Title: Knstrn – Small kinetochore-associated protein, Rattus norvegicus

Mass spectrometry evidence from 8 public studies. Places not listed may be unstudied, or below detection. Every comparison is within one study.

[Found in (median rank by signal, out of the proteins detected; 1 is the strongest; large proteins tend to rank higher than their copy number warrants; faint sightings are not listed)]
  spermatids — rank 1600 of 4200 (1 study)
  heart primordium — rank 2300 of 7200 (1 study)
  testis — rank 1600 of 3000 (4 studies, 1100 to 2200)
  spermatocytes — rank 2100 of 4300 (1 study)
  primitive heart tube — rank 2800 of 7100 (1 study)
  PC12 cells — rank 2700 of 3900 (1 study)
  INS-1E cells — rank 4800 of 10000 (1 study)

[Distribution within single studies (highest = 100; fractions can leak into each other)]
  fractions of INS-1E cells: cytoplasm 100, whole 36, nucleus 26, membranes 17

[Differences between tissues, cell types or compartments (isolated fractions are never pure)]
  cytoplasm vs total lysate — Rattus norvegicus INS-1E cells — 2.1× higher (n=3)
  membrane fraction vs total lysate — Rattus norvegicus INS-1E cells — 2.7× lower (n=3)
  testis vs liver, both fresh frozen — Rattus norvegicus — quantified only in testis frozen (n=4)
  testis vs kidney — Rattus norvegicus — quantified only in testis (n=4)